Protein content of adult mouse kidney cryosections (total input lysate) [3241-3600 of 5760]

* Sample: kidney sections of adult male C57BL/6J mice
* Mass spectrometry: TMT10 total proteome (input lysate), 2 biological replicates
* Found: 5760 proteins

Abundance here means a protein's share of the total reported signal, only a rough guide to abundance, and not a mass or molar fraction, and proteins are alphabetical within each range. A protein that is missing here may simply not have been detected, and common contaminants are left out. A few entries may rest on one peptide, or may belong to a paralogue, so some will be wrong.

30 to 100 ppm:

| Gene | Name |
| --- | --- |
| 1700074P13Rik | Protein 1700074P13Rik |
| 8030462N17Rik | Protein 8030462N17Rik |
| Abcb6 | ATP-binding cassette sub-family B member 6 |
| Abhd3 | Phospholipase ABHD3 |
| Acsl3 | Fatty acid CoA ligase Acsl3 |
| Actr10 | Actin-related protein 10 |
| Actr1a | Alpha-centractin |
| Adipoq | Adiponectin |
| Aftph | Aftiphilin |
| Agfg1 | Arf-GAP domain and FG repeat-containing protein 1 |
| Ahi1 | Jouberin |
| Ahnak2 | Protein Ahnak2 |
| Ahsa2 | Activator of 90 kDa heat shock protein ATPase homolog 2 |
| Akt2 | MCG22777, isoform CRA_a |
| Alg11 | GDP-Man:Man(3)GlcNAc(2)-PP-Dol alpha-1,2-mannosyltransferase |
| Anapc2 | Anaphase-promoting complex subunit 2 |
| Ankhd1 | Protein Ankhd1 |
| Ap1ar | AP1AR |
| Apex1 | DNA repair nuclease/redox regulator APEX1 |
| Apoa2 | Apolipoprotein A-II |
| Arf6 | ADP-ribosylation factor 6 |
| Arfip1 | Arfaptin-1 |
| Arhgap32 | Rho GTPase-activating protein 32 |
| Arhgef17 | Rho guanine nucleotide exchange factor 17 |
| Arid1b | Protein Arid1b |
| Ascc2 | Activating signal cointegrator 1 complex subunit 2 |
| Atcay | Caytaxin |
| Ate1 | Arginyl-tRNA--protein transferase 1 |
| Atg9a | Autophagy-related protein 9A |
| Atp6v1f | V-type proton ATPase subunit F |
| Avl9 | Late secretory pathway protein AVL9 homolog |
| Azgp1 | Zinc-alpha-2-glycoprotein |
| Bcar1 | Breast cancer anti-estrogen resistance protein 1 |
| Bcs1l | Mitochondrial chaperone BCS1 |
| Becn1 | Beclin-1 |
| Bnip3l | BCL2/adenovirus E1B 19 kDa protein-interacting protein 3-like |
| C1galt1c1 | C1GALT1-specific chaperone 1 |
| C7 | Complement component C7 |
| C8g | Complement component C8 gamma chain |
| Ca5a | Carbonic anhydrase 5A, mitochondrial |
| Cacna1e | Voltage-dependent R-type calcium channel subunit alpha-1E |
| Cacybp | Calcyclin-binding protein |
| Camk1 | Calcium/calmodulin-dependent protein kinase I |
| Camkk2 | Calcium/calmodulin-dependent protein kinase kinase 2 |
| Capn5 | Calpain-5 |
| Capns1 | Calpain small subunit 1 |
| Ccdc127 | Coiled-coil domain-containing protein 127 |
| Ccdc51 | Mitochondrial potassium channel |
| Ccdc9 | Coiled-coil domain-containing protein 9 |
| Ccny | Cyclin-Y |
| Cd2ap | CD2-associated protein |
| Cda | Cytidine deaminase |
| Cdc123 | Translation initiation factor eIF2 assembly protein |
| Cdc5l | Cell division cycle 5-like protein |
| Cdca2 | Cell division cycle-associated protein 2 |
| Cdkl5 | Cyclin-dependent kinase-like 5 |
| Cds2 | Phosphatidate cytidylyltransferase |
| Cemip2 | Cell surface hyaluronidase |
| Cept1 | Choline/ethanolaminephosphotransferase 1 |
| Ces1e | Carboxylic ester hydrolase |
| Chmp3 | Charged multivesicular body protein 3 |
| Cirbp | Cold inducible RNA binding protein, isoform CRA_a |
| Cldn2 | Claudin-2 |
| Cldn3 | Claudin-3 |
| Cldn8 | Claudin |
| Clec4g | C-type lectin domain family 4 member G |
| Cltb | Clathrin light chain B |
| Cntfr | Ciliary neurotrophic factor receptor subunit alpha |
| Cog6 | Conserved oligomeric Golgi complex subunit 6 |
| Commd3 | COMM domain-containing protein 3 |
| Cops7a | COP9 signalosome complex subunit 7a |
| Cpn2 | Carboxypeptidase N subunit 2 |
| Creb1 | Cyclic AMP-responsive element-binding protein 1 |
| Creld2 | Protein disulfide isomerase Creld2 |
| Crip2 | Crip2 protein |
| Csnk1e | Casein kinase I isoform epsilon |
| Csnk2b | Casein kinase II subunit beta |
| Cwc22 | Pre-mRNA-splicing factor CWC22 homolog |
| D17H6S53E | DNA segment, Chr 17, human D6S53E |
| Dcaf1 | DDB1- and CUL4-associated factor 1 |
| Dctn5 | Dynactin subunit 5 |
| Dctn6 | Dynactin 6, isoform CRA_b |
| Ddx20 | Probable ATP-dependent RNA helicase DDX20 |
| Dgkz | Diacylglycerol kinase |
| Dhrs7l | Dehydrogenase/reductase 7 like 1 |
| Dhx36 | ATP-dependent DNA/RNA helicase DHX36 |
| Dhx38 | DEAH (Asp-Glu-Ala-His) box polypeptide 38 |
| Dmd | Dystrophin |
| Dnaja4 | DnaJ homolog subfamily A member 4 |
| Dnajb14 | DnaJ homolog subfamily B member 14 |
| Dnajc1 | DnaJ homolog subfamily C member 1 |
| Dock6 | Dedicator of cytokinesis protein 6 |
| Dock8 | Dedicator of cytokinesis protein 8 |
| Dsg2 | Desmoglein-2 |
| Dynll2 | Dynein light chain 2, cytoplasmic |
| Ebp | 3-beta-hydroxysteroid-Delta(8),Delta(7)-isomerase |
| Eif5a | Eukaryotic translation initiation factor 5A |
| Elovl1 | Elongation of very long chain fatty acids protein |
| Emc4 | ER membrane protein complex subunit 4 |
| Endod1 | Endonuclease domain-containing 1 protein |
| Engase | Cytosolic endo-beta-N-acetylglucosaminidase |
| Entpd2 | Ectonucleoside triphosphate diphosphohydrolase 2 |
| Epm2aip1 | EPM2A-interacting protein 1 |
| Esam | Endothelial cell-selective adhesion molecule |
| Exoc6 | Exocyst complex component 6 |
| Exoc6b | Exocyst complex component 6B |
| F9 | Coagulation factor IX |
| Fads2 | Acyl-CoA 6-desaturase |
| Faim | Fas apoptotic inhibitory molecule 1 |
| Fam185a | Protein FAM185A |
| Fam98b | Protein FAM98B |
| Fbp2 | Fructose-1,6-bisphosphatase isozyme 2 |
| Fem1c | Fem-1 homolog c (C.elegans) |
| Fmnl2 | Formin-like protein 2 |
| Frmd8 | FERM domain-containing protein 8 |
| Fsip2 | Fibrous sheath-interacting protein 2 |
| Ftl1 | Ferritin light chain 1 |
| Fuca1 | Tissue alpha-L-fucosidase |
| Fyco1 | FYVE and coiled-coil domain-containing protein 1 |
| Garem1 | GRB2-associated and regulator of MAPK protein |
| Gdap1l1 | Ganglioside-induced differentiation-associated protein 1-like 1 |
| Gga1 | ADP-ribosylation factor-binding protein GGA1 |
| Gnb1 | Guanine nucleotide-binding protein G(I)/G(S)/G(T) subunit beta-1 |
| Grsf1 | G-rich sequence factor 1 |
| Gsta2 | Glutathione S-transferase A2 |
| Gstm3 | Glutathione S-transferase Mu 3 |
| Gucy1a1 | Guanylate cyclase soluble subunit alpha-1 |
| H2-Q10 | H-2 class I histocompatibility antigen, Q10 alpha chain |
| Habp2 | Hyaluronan-binding protein 2 |
| Heatr1 | HEAT repeat containing 1 |
| Herc1 | Protein Herc1 |
| Hexa | Beta-hexosaminidase subunit alpha |
| Ifi204 | Interferon-activable protein 204 |
| Ift122 | Intraflagellar transport protein 122 homolog |
| Ighg2c | Protein Ighg2c |
| Ighv1-76 | Protein Ighv1-76 |
| Ikbkb | Inhibitor of nuclear factor kappa-B kinase subunit beta |
| Ints3 | Integrator complex subunit 3 |
| Iqsec3 | IQ motif and SEC7 domain-containing protein 3 |
| Itgb5 | Integrin beta |
| Itih3 | Inter-alpha-trypsin inhibitor heavy chain H3 |
| Jmjd6 | Bifunctional arginine demethylase and lysyl-hydroxylase JMJD6 |
| Kank4 | KN motif and ankyrin repeat domain-containing protein 4 |
| Katnb1 | Katanin p80 WD40 repeat-containing subunit B1 |
| Kiaa0319l | Dyslexia-associated protein KIAA0319-like protein |
| Kif1c | Kinesin-like protein KIF1C |
| Klhdc7a | Kelch domain-containing protein 7A |
| Kpna2 | Importin subunit alpha-1 |
| Kpna4 | Importin subunit alpha-3 |
| Lancl1 | LanC-like protein 1 |
| Lemd2 | LEM domain-containing protein 2 |
| Lgi2 | LGI2B brain-derived splice form |
| Lmod1 | Leiomodin-1 |
| Lrrc57 | Leucine-rich repeat-containing protein 57 |
| Lypla2 | Acyl-protein thioesterase 2 |
| Magi1 | Membrane-associated guanylate kinase, WW and PDZ domain-containing protein 1 |
| Man1a1 | Mannosyl-oligosaccharide 1,2-alpha-mannosidase IA |
| Map2k6 | Dual specificity mitogen-activated protein kinase kinase 6 |
| Map3k4 | Mitogen-activated protein kinase kinase kinase 4 |
| Mapk8ip3 | C-Jun-amino-terminal kinase-interacting protein 3 |
| Mars2 | Methionine--tRNA ligase, mitochondrial |
| Mcu | Calcium uniporter protein, mitochondrial |
| Mif | Macrophage migration inhibitory factor |
| Mpz | Myelin protein P0 |
| Mras | Ras-related protein M-Ras |
| Mrpl22 | Large ribosomal subunit protein uL22m |
| Mrpl44 | Large ribosomal subunit protein mL44 |
| Mthfd1l | Monofunctional C1-tetrahydrofolate synthase, mitochondrial |
| Mtmr10 | Myotubularin-related protein 10 |
| Mup20 | Major urinary protein 20 |
| Ncbp1 | Nuclear cap-binding protein subunit 1 |
| Ncbp2 | Nuclear cap-binding protein subunit 2 |
| Ndrg3 | Protein NDRG3 |
| Ndufaf3 | NADH dehydrogenase [ubiquinone] 1 alpha subcomplex assembly factor 3 |
| Ndufb6 | NADH dehydrogenase [ubiquinone] 1 beta subcomplex subunit 6 |
| Nek9 | Serine/threonine-protein kinase Nek9 |
| Nfu1 | NFU1 iron-sulfur cluster scaffold homolog, mitochondrial |
| Nmral1 | NmrA-like family domain-containing protein 1 |
| Npm3 | Nucleoplasmin-3 |
| Nt5dc3 | 5'-nucleotidase domain-containing protein 3 |
| Nup188 | Nucleoporin NUP188 |
| Nup54 | Nuclear pore complex protein Nup54 |
| Ogfod3 | 2-oxoglutarate and iron-dependent oxygenase domain-containing protein 3 |
| Pald1 | Paladin |
| Pank2 | Pantothenate kinase 2, mitochondrial |
| Paqr9 | Membrane progesterone receptor epsilon |
| Pard3 | Partitioning defective 3 homolog |
| Parp12 | Protein mono-ADP-ribosyltransferase PARP12 |
| Pcdh7 | Protein Pcdh7 |
| Pdcd6 | Programmed cell death protein 6 |
| Pdk1 | [Pyruvate dehydrogenase (acetyl-transferring)] kinase isozyme 1, mitochondrial |
| Pex14 | Peroxisomal membrane protein PEX14 |
| Pex3 | Peroxisomal biogenesis factor 3 |
| Pex7 | Peroxisomal targeting signal 2 receptor |
| Pgs1 | CDP-diacylglycerol--glycerol-3-phosphate 3-phosphatidyltransferase, mitochondrial |
| Phf6 | PHD finger protein 6 |
| Pigg | Protein Pigg |
| Pigu | Phosphatidylinositol glycan anchor biosynthesis class U protein |
| Pip4k2a | Phosphatidylinositol 5-phosphate 4-kinase type-2 alpha |
| Pisd | Phosphatidylserine decarboxylase proenzyme, mitochondrial |
| Pld1 | Phospholipase D1 |
| Plekha5 | Protein Plekha5 |
| Plxnb1 | Plexin-B1 |
| Pnkp | Bifunctional polynucleotide phosphatase/kinase |
| Pofut2 | GDP-fucose protein O-fucosyltransferase 2 |
| Ppfia1 | Ppfia1 protein |
| Ppil4 | Peptidyl-prolyl cis-trans isomerase-like 4 |
| Ppme1 | Protein phosphatase methylesterase 1 |
| Ppp1ca | Serine/threonine-protein phosphatase PP1-alpha catalytic subunit |
| Ppp2r2a | Serine/threonine-protein phosphatase 2A 55 kDa regulatory subunit B |
| Ppp6r2 | SAPS domain family, member 2, isoform CRA_a |
| Pqlc1 | PQ-loop repeat-containing protein 1 |
| Prdm16 | PR domain zinc finger protein 16 |
| Prex1 | Phosphatidylinositol 3,4,5-trisphosphate-dependent Rac exchanger 1 protein |
| Prkg1 | cGMP-dependent protein kinase 1 |
| Prom2 | Prominin-2 |
| Prph | Peripherin |
| Psmg1 | Proteasome assembly chaperone 1 |
| Ptdss1 | Phosphatidylserine synthase 1 |
| Ptms | Parathymosin |
| Ptprg | Receptor-type tyrosine-protein phosphatase gamma |
| Ptprj | Receptor-type tyrosine-protein phosphatase eta |
| Q6PIU9 | Uncharacterized protein FLJ45252 homolog |
| Rab23 | RAB23, member RAS oncogene family, isoform CRA_a |
| Rab2b | Ras-related protein Rab-2B |
| Rabl3 | Rab-like protein 3 |
| Rad21 | Double-strand-break repair protein rad21 homolog |
| Ralgapa2 | Ral GTPase-activating protein subunit alpha-2 |
| Ranbp10 | Ran-binding protein 10 |
| Rap1a | Ras-related protein Rap-1A |
| Rap1gap2 | Rap1 GTPase-activating protein 2 |
| Rasa3 | Ras GTPase-activating protein 3 |
| Rb1cc1 | RB1-inducible coiled-coil protein 1 |
| Rbbp7 | Histone-binding protein RBBP7 |
| Rbbp9 | Putative hydrolase RBBP9 |
| Rbm12 | RNA-binding protein 12 |
| Rdh9 | Cis-retinol/androgen dehydrogenase type 3 |
| Reep3 | Receptor expression-enhancing protein 3 |
| Rexo2 | Oligoribonuclease, mitochondrial |
| Rgs7 | Regulator of G-protein-signaling 7 |
| Rictor | Rapamycin-insensitive companion of mTOR |
| Rnmt | mRNA cap guanine-N(7) methyltransferase |
| Rpl22l1 | Ribosomal protein eL22-like 1 |
| Rrm1 | Ribonucleoside-diphosphate reductase large subunit |
| Rsrc1 | Serine/Arginine-related protein 53 |
| Sdhc | Succinate dehydrogenase cytochrome b560 subunit, mitochondrial |
| Sema4a | Semaphorin-4A |
| Serpina3n | Serine (Or cysteine) peptidase inhibitor, clade A, member 3N, isoform CRA_a |
| Sgk2 | Serine/threonine-protein kinase Sgk2 |
| Sgpp1 | Sphingosine-1-phosphate phosphatase 1 |
| Sgsm1 | Small G protein signaling modulator 1 |
| Sik3 | Serine/threonine-protein kinase SIK3 |
| Sipa1l3 | Signal-induced proliferation-associated 1-like protein 3 |
| Slc13a2 | Solute carrier family 13 member 2 |
| Slc25a24 | Mitochondrial adenyl nucleotide antiporter SLC25A24 |
| Slc25a44 | RIKEN cDNA B430110G05, isoform CRA_c |
| Slc35b1 | Solute carrier family 35 member B1 |
| Slc35b2 | Adenosine 3'-phospho 5'-phosphosulfate transporter 1 |
| Slc35e2a | Solute carrier family 35 member E2A |
| Slc5a3 | Sodium/myo-inositol cotransporter |
| Slc6a17 | Transporter |
| Slco4c1 | Solute carrier organic anion transporter family member 4C1 |
| Smap1 | Stromal membrane-associated protein 1 |
| Snrpa1 | U2 small nuclear ribonucleoprotein A' |
| Snx12 | Sorting nexin-12 |
| Snx14 | Sorting nexin-14 |
| Sp100 | Nuclear autoantigen Sp-100 |
| Spcs1 | Signal peptidase complex subunit 1 |
| Ssr1 | Translocon-associated protein subunit alpha |
| Ssr2 | Signal sequence receptor, beta, isoform CRA_b |
| Stat2 | Signal transducer and activator of transcription |
| Stat6 | Signal transducer and transcription activator 6 |
| Sts | Steryl-sulfatase |
| Stx5a | Syntaxin-5 |
| Sumo1 | Small ubiquitin-related modifier 1 |
| Sumo2 | Small ubiquitin-related modifier 2 |
| Tanc1 | Protein TANC1 |
| Tap1 | Antigen peptide transporter 1 |
| Tbc1d2b | TBC1 domain family member 2B |
| Tbc1d5 | TBC1 domain family member 5 |
| Tbcel | Tubulin-specific chaperone cofactor E-like protein |
| Tceb1 | Transcription elongation factor B polypeptide 1 |
| Tfg | Protein Tfg |
| Tfip11 | Tuftelin-interacting protein 11 |
| Tgfbrap1 | Transforming growth factor-beta receptor-associated protein 1 |
| Thbs1 | Thrombospondin-1 |
| Thnsl1 | Threonine synthase-like 1 |
| Timm17a | Mitochondrial import inner membrane translocase subunit Tim17-A |
| Timmdc1 | Complex I assembly factor TIMMDC1, mitochondrial |
| Tiprl | TIP41-like protein |
| Tk2 | Thymidine kinase 2, mitochondrial |
| Tmem119 | Transmembrane protein 119 |
| Tmem160 | Transmembrane protein 160 |
| Tmem176a | Transmembrane protein 176A |
| Tmem33 | Transmembrane protein 33 |
| Tmem63b | CSC1-like protein 2 |
| Trappc2l | Trafficking protein particle complex subunit 2-like protein |
| Trappc3 | Trafficking protein particle complex subunit 3 |
| Trim56 | E3 ubiquitin-protein ligase TRIM56 |
| Trmt1l | TRMT1-like protein |
| Trpv4 | Transient receptor potential cation channel subfamily V member 4 |
| Ttf2 | Transcription termination factor 2 |
| Txnl4a | Thioredoxin-like protein 4A |
| Ubr2 | E3 ubiquitin-protein ligase UBR2 |
| Upf3b | Protein Upf3b |
| Vasp | Vasodilator-stimulated phosphoprotein |
| Vma22 | Vacuolar ATPase assembly protein VMA22 |
| Vps13b | Intermembrane lipid transfer protein VPS13B |
| Vps33a | Vacuolar protein sorting-associated protein 33A |
| Vps8 | Vacuolar protein sorting-associated protein 8 homolog |
| Wasf3 | Actin-binding protein WASF3 |
| Wasl | Neural Wiskott-Aldrich syndrome protein |
| Wdr33 | pre-mRNA 3' end processing protein WDR33 |
| Wdr43 | WD repeat-containing protein 43 |
| Wnk4 | Serine/threonine-protein kinase WNK4 |
| Xpot | Exportin-T |
| Xrn2 | 5'-3' exoribonuclease 2 |
| Ythdf3 | YTH domain-containing family protein 3 |
| Zbtb8os | Protein archease |
| Zfp512 | Zinc finger protein 512 |
| Zyg11b | Protein zyg-11 homolog B |

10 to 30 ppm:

| Symbol | Protein |
| --- | --- |
| Acot1 | Acyl-coenzyme A thioesterase 1 |
| Adi1 | Acireductone dioxygenase |
| Aktip | AKT-interacting protein |
| Atp5me | ATP synthase F(0) complex subunit e, mitochondrial |
| Bod1l | Biorientation of chromosomes in cell division protein 1-like 1 |
| Capza1 | Capping protein (Actin filament) muscle Z-line, alpha 1 |
| Cc2d1b | Coiled-coil and C2 domain-containing protein 1B |
| Cdc40 | Pre-mRNA-processing factor 17 |
| Chuk | Inhibitor of nuclear factor kappa-B kinase subunit alpha |
| Copz2 | Coatomer subunit zeta-2 |
| Ctbp2 | C-terminal-binding protein 2 |
| Dnajc8 | DnaJ homolog subfamily C member 8 |
| Elavl2 | ELAV-like protein |
| Etnk1 | Ethanolamine kinase 1 |
| Faf2 | FAS-associated factor 2 |
| Fat1 | Protein Fat1 |
| Gab1 | GRB2-associated-binding protein 1 |
| H2-L | H-2 class I histocompatibility antigen, L-D alpha chain |
| Hdac11 | Histone deacetylase 11 |
| Inf2 | Inverted formin-2 |
| Itgb2 | Integrin beta-2 |
| Kctd12 | BTB/POZ domain-containing protein KCTD12 |
| Lrrc8d | Volume-regulated anion channel subunit LRRC8D |
| Lss | Lanosterol synthase |
| Lurap1l | Leucine rich adaptor protein 1-like |
| Nos1ap | Carboxyl-terminal PDZ ligand of neuronal nitric oxide synthase protein |
| Pam | Peptidyl-glycine alpha-amidating monooxygenase |
| Ppt2 | Lysosomal thioesterase PPT2 |
| Snx30 | Sorting nexin-30 |
| Sod3 | Extracellular superoxide dismutase [Cu-Zn] |
| Spata5 | Spermatogenesis-associated protein 5 |
| Syap1 | Synapse-associated protein 1 |
| Syngr2 | Synaptogyrin 2, isoform CRA_c |
| Tdrd3 | Tudor domain-containing protein 3 |
| Tmbim6 | Bax inhibitor 1 |
| Tmtc3 | Transmembrane and TPR repeat-containing protein 3 |
| Tubal3 | Tubulin alpha chain-like 3 |
| Twf2 | Twinfilin-2 |
| Wdr18 | WD repeat-containing protein 18 |